**NP_001098771.1 – COP9 signalosome complex subunit 2 in Sus scrofa**

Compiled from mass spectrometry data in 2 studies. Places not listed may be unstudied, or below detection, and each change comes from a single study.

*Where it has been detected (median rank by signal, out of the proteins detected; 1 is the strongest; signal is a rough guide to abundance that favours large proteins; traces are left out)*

• skeletal muscle (thigh)  rank 1000 of 1700 (1 study)
• skeletal muscle  rank 1200 of 2100 (1 study)
• muscle satellite cells  rank 1400 of 2700 (1 study)